FA 16:1;O

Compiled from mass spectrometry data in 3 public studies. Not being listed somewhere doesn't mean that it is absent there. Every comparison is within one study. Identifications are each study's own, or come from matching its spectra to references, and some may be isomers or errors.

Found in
  brain (Mesocricetus auratus); 1 study
  lung (Mus musculus); 1 study
  lung (Mus musculus with Mycobacterium tuberculosis); 1 study
  blood serum (Rattus norvegicus); 1 study